**PF3D7_1333400 AMMECR1 domain-containing protein in Plasmodium falciparum**

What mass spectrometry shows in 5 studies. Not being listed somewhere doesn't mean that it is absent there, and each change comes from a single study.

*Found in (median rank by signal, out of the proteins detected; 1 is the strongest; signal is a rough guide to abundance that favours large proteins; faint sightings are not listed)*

  stage V gametocytes [no. 270 of 2300 (1 study)]
  asexual blood stage (Plasmodium falciparum with Homo sapiens) [no. 470 of 5900 (1 study)]
  cultured cells [no. 420 of 3800 (2 studies, 300 to 550)]
  gametocytes [no. 1700 of 4300 (1 study)]
  cultured cells (Plasmodium falciparum with Homo sapiens) [no. 1700 of 2500 (1 study)]